## Rattus norvegicus H2ac25 – Histone H2A type 3

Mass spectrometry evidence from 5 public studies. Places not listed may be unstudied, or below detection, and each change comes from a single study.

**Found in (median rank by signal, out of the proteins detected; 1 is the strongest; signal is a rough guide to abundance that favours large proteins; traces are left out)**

cortical neurons | no. 26 of 4700 (1 study)
cerebellum molecular layer | no. 65 of 5100 (1 study)
tibialis anterior muscle | no. 24 of 640 (1 study)
neurointermediate lobe of pituitary | no. 170 of 7800 (1 study)
cerebellar white matter | no. 140 of 4900 (1 study)

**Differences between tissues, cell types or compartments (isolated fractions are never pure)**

femoral bone tissue of rats | defect callus with scaffold vs contralateral bone, non-diabetic rats, 21 days | 2.5-fold lower (n=4)